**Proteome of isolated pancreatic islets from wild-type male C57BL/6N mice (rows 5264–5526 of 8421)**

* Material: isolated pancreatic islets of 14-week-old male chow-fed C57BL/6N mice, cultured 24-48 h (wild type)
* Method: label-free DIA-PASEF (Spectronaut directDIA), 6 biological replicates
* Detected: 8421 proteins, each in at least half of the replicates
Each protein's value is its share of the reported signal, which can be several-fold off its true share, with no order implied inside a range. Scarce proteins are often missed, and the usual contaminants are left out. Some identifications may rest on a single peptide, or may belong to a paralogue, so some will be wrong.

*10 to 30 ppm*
* Aatf
* Abhd17b
* Acvr1
* Adam17
* Aig1
* Akap12
* Aldh8a1
* Alg10b
* Apoa2
* Arhgap6
* Arhgef18
* Ark2n
* Arl2bp
* Armcx1
* Armt1
* Atf6
* Atg14
* B3galnt1
* Bbs4
* Bbs9
* Bcam
* Bdp1
* Bgn
* Borcs6
* Brix1
* C2cd5
* Ca15
* Ca4
* Cars2
* Cc2d2a
* Ccnd1
* Ccnd2
* Cdc27
* Cdkal1
* Cds1
* Cep43
* Cetn3
* Cgrrf1
* Chrm3
* Cmc2
* Cnnm2
* Cnnm3
* Col5a1
* Commd7
* Coq7
* Cp
* Cpeb3
* Crtc1
* Crybb3
* Ctu1
* Cyb5d2
* Cyp4v2
* Dcaf5
* Dennd3
* Dgat1
* Dicer1
* Dip2a
* Dipk1b
* Disp2
* Dmd
* Dock6
* Ebag9
* Ecd
* Edf1
* Eif2ak4
* Emcn
* Epb41l2
* Esf1
* Exosc1
* F8a1
* Fabp4
* Fabp5
* Fam120b
* Fam185a
* Fam193a
* Fbln5
* Fbxl16
* Fdft1
* Fhip1b
* Fn3k
* Foxp1
* Fpgs
* Ftsj3
* Fundc1
* Gabbr1
* Gabpb2
* Galnt18
* Gba2
* Ggt1
* Gimap4
* Gipc1
* Gpnmb
* Gtf2e2
* Guf1
* Gxylt1
* Hdac10
* Hgd
* Hhatl
* Hmgcll1
* Hmgcr
* Hpse
* Htatsf1
* Ift88
* Ilkap
* Ilrun
* Imp3
* Ing3
* Ints10
* Ipo8
* Itga1
* Itga2
* Itpkc
* Kdelr1
* Kdm5b
* Kif13a
* Leng8
* Lias
* Lipt2
* Lrrc41
* Lsm1
* Ltv1
* Lurap1l
* Lysmd1
* Mak16
* Malt1
* Map4k2
* Mapkap1
* Mapkapk2
* Marcksl1
* Mcm7
* Med19
* Med20
* Med30
* Megf9
* Mettl1
* Mettl14
* Mfsd8
* Minpp1
* Mks1
* Mllt11
* Mon1b
* Mrgbp
* Mrpl34
* Mrps35
* Msln
* Mtif3
* N4bp1
* Naa38
* Nagpa
* Nat2
* Ncor2
* Ndel1
* Nfatc2ip
* Nol8
* Nr2c2
* Nsun4
* Nubp2
* Nudt13
* Oaf
* Orc2
* Osbpl5
* Pars2
* Pbx1
* Pdxp
* Pex12
* Pfkfb4
* Phyhip
* Pla2g6
* Plekha3
* Plekhm2
* Plscr1
* Pnkd
* Poglut3
* Pold1
* Pold3
* Pom121
* Prcp
* Prkab2
* Prmt6
* Psmd10
* Psmg4
* Ptpmt1
* Ptpn12
* Ptpra
* Ptprg
* Pxylp1
* Uncharacterized protein C1orf50 homolog (Q5EBG8)
* Ashwin (Q922M7)
* Rab11fip2
* Rab31
* Rap2a
* Rbm15b
* Rcc1l
* Rilpl1
* Rmnd1
* Rnf138
* Rpe
* Rpp38
* Rps6ka2
* RtcA
* Ryr2
* S100a1
* Samd4b
* Sbf1
* Sco2
* Sdc2
* Selenoi
* Septin4
* Sergef
* Serinc3
* Sesn2
* Sfxn5
* Slc25a16
* Slc35f5
* Slc38a4
* Slc39a9
* Slc8a1
* Slu7
* Smarcad1
* Smg1
* Smg8
* Smoc1
* Snx14
* Snx16
* Srd5a3
* Srebf2
* Srek1
* Srf
* Ssbp3
* Stk38l
* Stx2
* Sys1
* Taf12
* Tbc1d4
* Tgm2
* Th
* Tie1
* Tlcd4
* Tmem184a
* Tmem63c
* Tmprss13
* Trappc5
* Tsen15
* Tspan15
* Ttc21b
* Ttc7a
* Tubg1
* Tulp1
* Ulk3
* Unc119b
* Uqcc4
* Usf2
* Usp6nl
* Vps54
* Wdfy3
* Wdr18
* Wdr26
* Wwp2
* Ythdc1
* Znf428
* Znf593
* Znf652
* Znf687